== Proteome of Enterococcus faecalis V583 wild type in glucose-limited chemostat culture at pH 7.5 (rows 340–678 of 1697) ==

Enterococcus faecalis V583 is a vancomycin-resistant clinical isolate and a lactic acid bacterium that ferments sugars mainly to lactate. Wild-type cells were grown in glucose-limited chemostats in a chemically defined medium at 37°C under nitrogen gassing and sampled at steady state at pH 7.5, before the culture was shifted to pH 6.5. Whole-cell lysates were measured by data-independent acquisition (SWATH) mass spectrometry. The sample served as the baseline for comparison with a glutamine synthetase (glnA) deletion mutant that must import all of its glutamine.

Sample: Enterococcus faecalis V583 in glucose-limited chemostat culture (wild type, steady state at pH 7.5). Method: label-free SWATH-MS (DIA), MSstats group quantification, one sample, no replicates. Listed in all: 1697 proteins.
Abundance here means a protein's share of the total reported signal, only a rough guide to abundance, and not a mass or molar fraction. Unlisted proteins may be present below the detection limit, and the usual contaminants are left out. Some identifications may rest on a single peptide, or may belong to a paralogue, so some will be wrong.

rank	gene	name	amount (ppm)
340	EF_0115	Endoribonuclease L-PSP, putative	420
341	EF_1667	Short chain dehydrogenase family protein	420
342	EF_3297	DUF951 domain-containing protein	420
343	EF_B0057	Uncharacterized protein	410
344	fabF-1	3-oxoacyl-[acyl-carrier-protein] synthase 2	410
345	EF_1012	PTS system, IIB component	410
346	EF_2912	Sensor histidine kinase	410
347	EF_3198	Lipoprotein, YaeC family	410
348	EF_0377	Ankyrin repeat family protein	410
349	pepA	Glutamyl-aminopeptidase	400
350	EF_2100	Bacterial Ig domain-containing protein	400
351	EF_1247	Core domain-containing protein	400
352	nagA-1	N-acetylglucosamine-6-phosphate deacetylase	400
353	EF_0652	Uncharacterized protein	400
354	EF_2221	ABC transporter, substrate-binding protein	400
355	EF_1125	Metallo-beta-lactamase domain-containing protein	400
356	rpsG	Small ribosomal subunit protein uS7	390
357	EF_2732	CBS domain protein	390
358	pgi	Glucose-6-phosphate isomerase	390
359	EF_2940	Uncharacterized protein	390
360	EF_1264	Sulfatase domain protein	390
361	rpsO	Small ribosomal subunit protein uS15	390
362	EF_C0017	Uncharacterized protein	390
363	EF_1340	Pheromone cAM373 lipoprotein	390
364	EF_1495	V-type ATPase, subunit E	390
365	aceF	Dihydrolipoamide acetyltransferase component of pyruvate dehydrogenase complex	390
366	tdc	L-tyrosine decarboxylase	380
367	glpF	Glycerol uptake facilitator protein	380
368	EF_3317	Carboxylase, putative	380
369	EF_1947	Uncharacterized protein	380
370	EF_A0032	Lipoprotein, putative	380
371	EF_0194	NADH-dependent butanol dehydrogenase, putative	380
372	pyrE	Orotate phosphoribosyltransferase	380
373	xpt	Xanthine phosphoribosyltransferase	370
374	EF_1481	Bacterial Ig domain-containing protein	370
375	EF_1316	Transcriptional regulator, Cro/CI family	370
376	clpE	ATP-dependent Clp protease, ATP-binding subunit ClpE	370
377	EF_3035	Universal stress protein	370
378	pepF	Oligopeptidase F	370
379	glxR	2-hydroxy-3-oxopropionate reductase	370
380	pdhA	Pyruvate dehydrogenase E1 component subunit alpha	370
381	EF_1596	Lipoprotein, putative	370
382	nagB	Glucosamine-6-phosphate deaminase	360
383	EF_0457	PTS system, IIB component	360
384	EF_1928	Alpha-glycerophosphate oxidase	360
385	EF_2544	Transcriptional regulator, Cro/CI family	360
386	pnp	Polyribonucleotide nucleotidyltransferase	360
387	EF_1680	UPF0346 protein EF_1680	360
388	EF_0934	Hydrolase, TatD family	360
389	rpe	Ribulose-phosphate 3-epimerase	360
390	EF_A0072	PemI family protein	350
391	rplT	Large ribosomal subunit protein bL20	350
392	accD	Acetyl-coenzyme A carboxylase carboxyl transferase subunit beta	350
393	EF_2203	Transcriptional regulator, TetR family	350
394	EF_0352	Uncharacterized protein	350
395	rpsL	Small ribosomal subunit protein uS12	350
396	EF_1585	Transcriptional regulator, Fur family	350
397	EF_1026	Putative pyruvate, phosphate dikinase regulatory protein 1	350
398	EF_2423	Transcriptional regulator, ArsR family	350
399	repC	Replication-associated protein RepC	350
400	EF_1684	DegV family protein, putative	340
401	EF_3184	WxL domain-containing protein	340
402	EF_A0075	DNA helicase UvrB	340
403	nadE	NH(3)-dependent NAD(+) synthetase	340
404	dnaJ	Chaperone protein DnaJ	340
405	metK	S-adenosylmethionine synthase	340
406	ackA	Acetate kinase	340
407	EF_0850	mRNA interferase	340
408	serS2	Serine--tRNA ligase 2	340
409	pcp	Pyrrolidone-carboxylate peptidase	340
410	ftsA	Cell division protein FtsA	340
411	sea1	Surface exclusion protein Sea1	340
412	EF_2681	Hydrolase, haloacid dehalogenase-like family	340
413	EF_1272	YlxR domain-containing protein	330
414	EF_3136	PTS system, IIA component	330
415	EF_3109	Peptide ABC transporter, ATP-binding protein	330
416	EF_2947	DUF3206 domain-containing protein	330
417	gmk	Guanylate kinase	330
418	EF_1123	Phosphoesterase	330
419	EF_0672	Uncharacterized protein	330
420	EF_3178	Probable succinyl-diaminopimelate desuccinylase	330
421	fusA	Elongation factor G	330
422	EF_2713	Cell wall surface anchor family protein	320
423	EF_3032	Photosystem I biogenesis protein BtpA	320
424	EF_1260	DNA-binding response regulator	320
425	EF_1111	Signal peptidase I	320
426	EF_0281	DUF4809 family protein	320
427	EF_2425	Phosphoglucomutase	320
428	atpD	ATP synthase subunit beta	320
429	EF_0021	PTS system, mannose-specific IIC component	320
430	EF_3137	PTS system, IIB component	320
431	nrdF	Ribonucleoside-diphosphate reductase subunit beta	320
432	EF_0253	Aldehyde dehydrogenase	320
433	EF_1322	Membrane protein NfeD2 N-terminal transmembrane domain-containing protein	320
434	lplA-2	lipoate--protein ligase	320
435	pepT	Peptidase T	310
436	gatA	Glutamyl-tRNA(Gln) amidotransferase subunit A	310
437	EF_2698	Tellurite resistance protein, putative	310
438	EF_1050	DNA-binding response regulator	310
439	EF_2662	Choline binding protein	310
440	EF_1008	Oxidoreductase, Gfo/Idh/MocA family	310
441	glyA	Serine hydroxymethyltransferase	310
442	EF_0950	tRNA threonylcarbamoyladenosine biosynthesis protein TsaE	310
443	EF_2850	DUF2513 domain-containing protein	310
444	hisS	Histidine--tRNA ligase	310
445	nrdG	Anaerobic ribonucleoside-triphosphate reductase-activating protein	310
446	fabZ2	3-hydroxyacyl-[acyl-carrier-protein] dehydratase FabZ	310
447	EF_3110	Peptide ABC transporter, ATP-binding protein	310
448	EF_1770	DUF7662 domain-containing protein	310
449	ilvE	Branched-chain-amino-acid aminotransferase	310
450	prs2	Ribose-phosphate pyrophosphokinase 2	300
451	pta	Phosphate acetyltransferase	300
452	EF_3021	DinB-like domain-containing protein	300
453	EF_0856	Aldo/keto reductase family protein	300
454	cutC	PF03932 family protein CutC	300
455	EF_1676	Transcriptional regulator, GntR family	300
456	EF_0600	Transcriptional regulator, TetR family	300
457	EF_2894	General stress protein 13, putative	300
458	EF_2904	Metallo-beta-lactamase domain-containing protein	300
459	EF_0764	Uncharacterized protein	300
460	arcC2	Carbamate kinase 2	300
461	EF_1837	PTS system, IIB component, putative	300
462	EF_0306	Transcriptional regulator, Cro/CI family	300
463	EF_0390	N-acyl-D-amino-acid deacylase family protein	300
464	alr	Alanine racemase	300
465	EF_2120	Uncharacterized protein	300
466	EF_2583	Transcriptional regulator	300
467	gdhA	Glutamate dehydrogenase	290
468	EF_2954	Transcriptional regulator, Cro/CI family	290
469	EF_2156	YbbR-like protein	290
470	guaA	GMP synthase [glutamine-hydrolyzing]	290
471	EF_2448	ComE operon protein 2	290
472	EF_0599	XRE family transcriptional regulator	290
473	asnS	Asparagine--tRNA ligase	290
474	EF_0146	Surface exclusion protein, putative	280
475	EF_1977	DUF3013 family protein	280
476	EF_2291	Transcriptional regulator, Cro/CI family	280
477	EF_0910	Peptide ABC transporter, permease protein	280
478	EF_1074	Uncharacterized protein	280
479	EF_1408	ABC transporter, ATP-binding protein	280
480	kduI2	4-deoxy-L-threo-5-hexosulose-uronate ketol-isomerase 2	280
481	rimM	Ribosome maturation factor RimM	280
482	engB	Probable GTP-binding protein EngB	280
483	EF_2076	Endocarditis specific antigen	280
484	pyrH	Uridylate kinase	280
485	rfbC	dTDP-4-dehydrorhamnose 3,5-epimerase	280
486	EF_0554	PTS system, IIB component	280
487	EF_1145	DUF1934 domain-containing protein	280
488	codY	Global transcriptional regulator CodY	280
489	EF_1153	Metal-dependent carboxypeptidase	280
490	EF_1221	Spermidine/putrescine ABC transporter, spermidine/putrescine-binding protein	270
491	EF_A0022	Conserved domain protein	270
492	EF_0404	Nitroreductase family protein	270
493	valS	Valine--tRNA ligase	270
494	EF_0521	choloylglycine hydrolase	270
495	ssb-5	Single-stranded DNA-binding protein	270
496	recA	Protein RecA	270
497	galM	Aldose 1-epimerase	270
498	EF_0938	ABC transporter, ATP-binding/TOBE domain protein	270
499	ftsH	ATP-dependent zinc metalloprotease FtsH	270
500	EF_1141	MutT/nudix family protein	270
501	EF_1497	V-type ATPase, subunit G	270
502	EF_1204	UPF0473 protein EF_1204	270
503	EF_0630	Glyoxalase family protein	270
504	purM	Phosphoribosylformylglycinamidine cyclo-ligase	270
505	glnR	Regulatory protein GlnR	270
506	EF_0667	Phospholipase	270
507	sigA	RNA polymerase sigma factor SigA	270
508	galE-2	UDP-glucose 4-epimerase	270
509	EF_1516	PTS system, IIABC components	270
510	EF_0262	S1 RNA-binding domain protein	270
511	atpC	ATP synthase epsilon chain	260
512	EF_2932	AhpC/TSA family protein	260
513	EF_1227	NADPH-dependent FMN reductase-like domain-containing protein	260
514	EF_1369	Transcriptional regulator, Cro/CI family	260
515	EF_B0044	Uncharacterized protein	260
516	secA	Protein translocase subunit SecA	260
517	hslU	ATP-dependent protease ATPase subunit HslU	260
518	EF_1371	UPF0173 metal-dependent hydrolase EF_1371	260
519	EF_1754	Phosphate-specific transport system accessory protein PhoU	260
520	pyrB	Aspartate carbamoyltransferase catalytic subunit	260
521	EF_3114	DAK2 domain protein	260
522	EF_0666	Glyoxalase family protein	260
523	EF_0176	Basic membrane protein family	260
524	EF_2121	Uncharacterized protein	260
525	EF_0877	Oxidoreductase, aldo/keto reductase 2 family	260
526	EF_0315	DUF1642 domain-containing protein	250
527	mscL	Large-conductance mechanosensitive channel	250
528	ssb-6	Single-stranded DNA-binding protein	250
529	EF_0312	Aspartate 1-decarboxylase domain protein	250
530	EF_0743	Uncharacterized protein	250
531	EF_2224	Cell wall surface anchor family protein	250
532	EF_1114	HTH hxlR-type domain-containing protein	250
533	menC	o-succinylbenzoate synthase	250
534	lpdA	Dihydrolipoyl dehydrogenase	250
535	EF_1362	Lipoprotein	250
536	EF_1523	Uncharacterized protein	250
537	EF_3279	Peptidase, U32 family	250
538	glnA	Glutamine synthetase	250
539	EF_0169	Lipase/acylhydrolase	250
540	pyrG	CTP synthase	250
541	EF_1525	Transcriptional regulator, Fur family	250
542	pflA	Pyruvate formate-lyase-activating enzyme	250
543	prmA	Ribosomal protein L11 methyltransferase	250
544	EF_0327	Uncharacterized protein	250
545	fabI	Enoyl-[acyl-carrier-protein] reductase [NADH] FabI	250
546	EF_0897	Preprotein translocase, YajC subunit, putative	240
547	pyrC	Dihydroorotase	240
548	EF_2469	Transcriptional regulator, Cro/CI family	240
549	EF_0661	Oligoendopeptidase F, putative	240
550	EF_0682	DNA repair exonuclease family protein	240
551	EF_0375	DUF4822 domain-containing protein	240
552	ftsY	Signal recognition particle receptor FtsY	240
553	arcC1	Carbamate kinase 1	240
554	rfbB	dTDP-glucose 4,6-dehydratase	240
555	EF_A0006	IS1216, transposase	240
556	EF_1511	Hydrophobic dipeptide epimerase	240
557	selD	Selenide, water dikinase	240
558	EF_1402	Cell division protein ZapA	240
559	EF_1671	Oxidoreductase, zinc-binding	240
560	EF_1159	PTS system, cellobiose-specific IIB component	240
561	EF_2744	Peptidase, M42 family	240
562	traC-1	TraC protein	240
563	obg	GTPase Obg	240
564	EF_0863	Glycine betaine/carnitine/choline ABC transporter, glycine betaine/carnitine/choline-binding protein	240
565	EF_0307	Transcriptional regulator, Cro/CI family	240
566	EF_0380	Addiction module antidote	240
567	thrC	Threonine synthase	240
568	guaC	GMP reductase	230
569	EF_2102	Uncharacterized protein	230
570	EF_0351	Structural protein, putative	230
571	lysS	Lysine--tRNA ligase	230
572	EF_0338	Scaffold protein	230
573	EF_1556	NTP pyrophosphohydrolase MazG-like domain-containing protein	230
574	pgsA	CDP-diacylglycerol--glycerol-3-phosphate 3-phosphatidyltransferase	230
575	gor	Glutathione reductase	230
576	pepC	Aminopeptidase	230
577	EF_2643	GTPase	230
578	apt	Adenine phosphoribosyltransferase	230
579	EF_1513	Pheromone binding protein	230
580	EF_1689	Lipopolysaccharide assembly protein A domain-containing protein	230
581	EF_2886	Transcriptional regulator, MarR family	230
582	pfkA	ATP-dependent 6-phosphofructokinase	230
583	EF_1544	Helicase Helix-turn-helix domain-containing protein	230
584	EF_2911	DNA-binding response regulator, LuxR family	230
585	EF_1034	Aminoglycoside phosphotransferase domain-containing protein	230
586	EF_1014	Uncharacterized protein	220
587	EF_3001	Protease synthase and sporulation negative regulatory protein pai 1	220
588	EF_2540	DUF961 domain-containing protein	220
589	Q834T0		220
590	EF_2654	Alcohol dehydrogenase, zinc-containing	220
591	EF_0717	PTS system, fructose-specific family, IIABC components	220
592	EF_1314	alanine transaminase	220
593	EF_2793	DUF805 domain-containing protein	220
594	EF_0963	Uncharacterized protein	220
595	EF_1559	Fluoroacetyl-CoA-specific thioesterase-like domain-containing protein	220
596	EF_2211	YxeA family protein	220
597	dapH	2,3,4,5-tetrahydropyridine-2,6-dicarboxylate N-acetyltransferase	220
598	vicR	Transcriptional regulatory protein WalR	220
599	EF_0713	WxL domain-containing protein	220
600	argR	Arginine repressor	220
601	ileS	Isoleucine--tRNA ligase	220
602	EF_3058	protein-tyrosine-phosphatase	220
603	nrdR	Transcriptional repressor NrdR	220
604	pyrDA	Probable dihydroorotate dehydrogenase A (fumarate)	220
605	EF_2390	Fe-S cluster assembly protein SufB	220
606	EF_2505	Cell wall surface anchor family protein	220
607	EF_0769	DUF7916 domain-containing protein	220
608	EF_3324	Sodium ion-translocating decarboxylase, beta subunit	220
609	EF_A0067	protein-N(pi)-phosphohistidine--sucrose phosphotransferase	220
610	EF_0324	Uncharacterized protein	210
611	EF_1047	DUF177 domain-containing protein	210
612	EF_2476	Penicillin-binding protein 4	210
613	EF_2927	Hydrolase, haloacid dehalogenase-like family	210
614	EF_0513	Type II toxin-antitoxin system YafQ family toxin	210
615	EF_1933	Uncharacterized protein	210
616	EF_2893	Uncharacterized protein	210
617	asd	Aspartate-semialdehyde dehydrogenase	210
618	rpmF3	Large ribosomal subunit protein bL32C	210
619	rfbA	Glucose-1-phosphate thymidylyltransferase	210
620	EF_3192	Isochorismatase family protein	210
621	EF_1641	Iron compound ABC transporter, iron compound-binding protein	210
622	ahpC	Alkyl hydroperoxide reductase C	210
623	rimP	Ribosome maturation factor RimP	210
624	EF_1206	Malate dehydrogenase, decarboxylating	210
625	exoA	Exodeoxyribonuclease	210
626	deoD-2	Purine nucleoside phosphorylase DeoD-type	210
627	EF_1909	Uncharacterized protein	210
628	EF_1039	Hydrolase, haloacid dehalogenase-like family	210
629	fabD	Malonyl CoA-acyl carrier protein transacylase	200
630	EF_0698	Acetyltransferase, GNAT family	200
631	EF_A0066	Type II toxin-antitoxin system RelE/ParE family toxin	200
632	infB	Translation initiation factor IF-2	200
633	EF_1188	Acid sugar phosphatase	200
634	EF_2979	PTS system, IIB component	200
635	EF_1690	Oxidoreductase, short-chain dehydrogenase/reductase family	200
636	EF_0545	Uncharacterized protein	200
637	EF_0071	Lipoprotein, putative	200
638	EF_1801	PTS system, IIA component	200
639	EF_2895	cysteine-S-conjugate beta-lyase	200
640	EF_2941	Uncharacterized protein	200
641	EF_3325	Sodium ion-translocating decarboxylase, biotin carboxyl carrier protein	200
642	accA	Acetyl-coenzyme A carboxylase carboxyl transferase subunit alpha	200
643	EF_0501	Lipoprotein, putative	200
644	pepQ-2	Proline dipeptidase	200
645	EF_1490	Uncharacterized protein	200
646	nusB	Transcription antitermination protein NusB	200
647	EF_1084	Universal stress protein	200
648	EF_2215	Activator of Hsp90 ATPase homologue 1/2-like C-terminal domain-containing protein	200
649	EF_B0037	Uncharacterized protein	200
650	EF_2394	ABC transporter, ATP-binding protein	200
651	metG	Methionine--tRNA ligase	200
652	EF_1759	Phosphate-binding protein	200
653	EF_0465	Transcriptional regulator	200
654	folB	7,8-dihydroneopterin aldolase	200
655	glf	UDP-galactopyranose mutase	200
656	EF_0112	ParB-like N-terminal domain-containing protein	200
657	EF_1488	Uncharacterized protein	200
658	EF_2996	(S)-ureidoglycine aminohydrolase	200
659	EF_1912	ROK family protein	200
660	EF_3298	Chromosome partitioning protein ParB family	200
661	EF_0926	DNA-binding response regulator	190
662	EF_0644	Transcriptional regulator, LysR family	190
663	glyQ	Glycine--tRNA ligase alpha subunit	190
664	purR	Pur operon repressor PurR	190
665	dapA	4-hydroxy-tetrahydrodipicolinate synthase	190
666	npr	NADH peroxidase	190
667	EF_2512	Lipoprotein, putative	190
668	EF_1277	Transcriptional regulator, Cro/CI family	190
669	EF_2342	TFIIB-type zinc ribbon-containing protein	190
670	EF_1096	DUF378 domain-containing protein	190
671	fabF-2	3-oxoacyl-[acyl-carrier-protein] synthase 2	190
672	EF_0604	Stress response regulator gls24 homolog	190
673	EF_2870	bis(5'-nucleosyl)-tetraphosphatase (symmetrical)	190
674	EF_0945	Acetyltransferase, GNAT family	190
675	prfA	Peptide chain release factor 1	190
676	thrS	Threonine--tRNA ligase	190
677	EF_0178	ABC transporter, ATP-binding protein	190
678	EF_2123	Uncharacterized protein	190